**Catsper2 – Cation channel sperm-associated protein 2, Mus musculus**

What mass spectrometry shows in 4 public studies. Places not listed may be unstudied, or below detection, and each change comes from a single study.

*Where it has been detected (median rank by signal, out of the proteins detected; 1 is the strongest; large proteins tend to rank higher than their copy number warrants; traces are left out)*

sperm  rank 1400 of 4600 (2 studies, 940 to 1900)

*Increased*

round spermatids vs late diplotene spermatocytes, in sorted male germ cells from mouse testis: 2× (n=3)

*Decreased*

Tmem232 knockout vs wild type, in sperm from the cauda epididymis of 8-week-old male mice: 3× (n=3)